Arabidopsis thaliana RPL21 – Large ribosomal subunit protein bL21c [P51412]

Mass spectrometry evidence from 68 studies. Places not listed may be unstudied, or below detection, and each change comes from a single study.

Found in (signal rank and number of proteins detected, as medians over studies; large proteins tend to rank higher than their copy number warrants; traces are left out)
• seedling  #410 of 3800 (18 studies, middle half 330 to 570)
• shoot  #450 of 4400 (5 studies, 250 to 2900)
• rosette  #500 of 3100 (4 studies, 300 to 830)
• whole plant  #620 of 4800 (4 studies, 420 to 830)
• leaf  #460 of 2100 (17 studies, middle half 250 to 670)
• seedling (Arabidopsis thaliana with Actinacidiphila bryophytorum)  #700 of 2400 (1 study)
• seedling (Arabidopsis thaliana with Actinacidiphila cocklensis)  #750 of 2400 (1 study)
• leaf epidermis (Arabidopsis thaliana with Fusarium graminearum)  #1400 of 3600 (1 study)
• seed  #2300 of 7800 (1 study)
• leaf epidermis  #1700 of 3700 (1 study)
• mature pollen  #1800 of 3700 (1 study)
• dry seed  #1500 of 2800 (1 study)

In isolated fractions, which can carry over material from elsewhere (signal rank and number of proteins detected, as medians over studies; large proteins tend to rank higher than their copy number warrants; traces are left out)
• leaf, thylakoid BN-PAGE band 1  #91 of 460 (1 study)
• leaf, membranes  #230 of 2600 (1 study)
• leaf, thylakoid BN-PAGE band 2  #96 of 440 (1 study)
• leaf, thylakoid BN-PAGE band 3  #96 of 380 (1 study)
• seed, monosomes  #410 of 6300 (1 study)
• leaf nuclei, nuclear extract  #210 of 1600 (1 study)
• shoot, thylakoids  #300 of 2600 (1 study)
• leaf, thylakoid membranes  #220 of 1100 (3 studies, 210 to 280)
• inflorescence, nuclei-enriched extract  #450 of 3200 (1 study)
• chloroplasts  #600 of 3700 (1 study)
• leaf, cell wall  #520 of 2300 (1 study)

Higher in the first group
• YFP-AFP2 overexpression vs dwa1 dwa2 double mutant, both in dwa1 dwa2 background, in dry seeds of Arabidopsis thaliana: 2.2-fold (n=3)
• 48 h vs 26 h after imbibition, in seeds of Arabidopsis thaliana Col-0: 12-fold (n=3)
• 72 h vs 48 h after imbibition, in seeds of Arabidopsis thaliana Col-0: 3.6-fold (n=3)
• clpc1 mutant vs wild type, in seedlings of Arabidopsis thaliana Col-0: 2.1-fold (n=3)
• light-grown vs dark-grown, in Arabidopsis thaliana cell suspension cultures: 2.6-fold (n=4)

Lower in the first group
• iron deficiency vs control, in rosette leaves of hydroponically grown Arabidopsis thaliana Col-0 plants: 1.5-fold (n=4)
• simultaneous copper and iron deficiency vs control, in rosette leaves of hydroponically grown Arabidopsis thaliana Col-0 plants: 1.8-fold (n=4)
• Cvi-0 vs Col-0, imbibed seeds, monosomal fraction, in seeds of Arabidopsis thaliana accession Cvi-0 vs seeds of Arabidopsis thaliana accession Col-0: 4.8-fold (n=3)
• bpg2 mutant with heterozygous uS10c deletion vs wild type, in 3-day-old Arabidopsis thaliana seedlings: 2.4-fold (n=3)
• 150 mM NaCl for 2 days vs untreated, in Col-0, in seedlings of Arabidopsis thaliana Col-0: 2.1-fold (n=3)
• 150 mM NaCl for 2 days vs untreated, in bes1-D, in seedlings of Arabidopsis thaliana bes1-D mutant: 3-fold (n=3)
• lincomycin vs untreated, in Col-0, in 6-day-old Arabidopsis thaliana Col-0 seedlings: 58-fold (n=3)
• lincomycin vs untreated, in gun1-102 mutant, in 6-day-old Arabidopsis thaliana gun1-102 mutant seedlings: 52-fold (n=3)
• var1-1 mutant vs wild type, under cold stress at 12 °C, in whole Arabidopsis thaliana plants: 1.9-fold (n=3)
• nitrogen starvation vs control with nitrogen, in Arabidopsis thaliana Col-0 plants: 2.9-fold (n=4)
• nitrogen starvation vs control with nitrogen, in atg5 knockout, in Arabidopsis thaliana plants: 4.7-fold (n=4)
• nitrogen starvation vs control with nitrogen, in atg7 knockout, in Arabidopsis thaliana plants: 4.6-fold (n=4)
• nitrogen starvation vs control with nitrogen, in atg8 nine-gene mutant, in Arabidopsis thaliana plants: 3.5-fold (n=4)

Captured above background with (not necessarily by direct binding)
• SPL-GFP anti-GFP pull-down vs input, in anti-GFP pull-downs from nuclear extracts of induced inflorescences of Arabidopsis thaliana pSPL:SPL-GFP pAP1:AP1-GR ap1 cal plants at 9 days after induction vs nuclear extracts of induced inflorescences of Arabidopsis thaliana pSPL:SPL-GFP pAP1:AP1-GR ap1 cal plants at 9 days after induction: 6.6-fold (n=4)
• UV crosslinked vs non-crosslinked oligo(dT) capture, in oligo(dT) RNA interactome capture pull-downs from leaves of mature Arabidopsis thaliana Col-0 plants: 18-fold (n=4)
• GAPCP1-GFP pull-down vs GFP alone, in anti-GFP pull-downs of granule-enriched lysate from Arabidopsis thaliana seedlings grown in liquid culture at room temperature: quantified only in GAPCP1-GFP (n=4)
• AP-3β-GFP pull-down vs GFP alone, in anti-GFP pull-downs from 7-day-old Arabidopsis thaliana seedlings expressing AP-3β-GFP vs anti-GFP pull-downs from 7-day-old Arabidopsis thaliana seedlings expressing GFP: quantified only in AP-3β-GFP (n=2)
• SWI3D-YFP pull-down vs YFP-only control, in anti-GFP pull-downs from three-week-old Arabidopsis thaliana plants: quantified only in SWI3D bait (n=3)